# tgm1 Transglutaminase 1 in Xenopus tropicalis [F7DL32]

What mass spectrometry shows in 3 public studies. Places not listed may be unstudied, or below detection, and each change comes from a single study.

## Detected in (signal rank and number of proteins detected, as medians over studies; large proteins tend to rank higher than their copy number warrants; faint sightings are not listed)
• toe tip with claw  #240 of 2100 (1 study)
• stratum corneum  #130 of 290 (1 study)
• toe tip  #420 of 2300 (1 study)
• back skin  #950 of 2100 (1 study)

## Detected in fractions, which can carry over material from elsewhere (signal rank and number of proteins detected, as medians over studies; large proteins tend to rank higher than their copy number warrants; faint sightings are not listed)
• skin, stratum corneum  #57 of 1200 (1 study)

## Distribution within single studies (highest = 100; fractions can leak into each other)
• toe tip with claw 100, toe tip 37, back skin 10

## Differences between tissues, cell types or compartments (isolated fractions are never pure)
• clawless outer toe tips vs back skin, in Xenopus tropicalis: 3.5-fold higher (n=3)
• clawed inner toe tips vs back skin, in Xenopus tropicalis: 8.5-fold higher (n=3)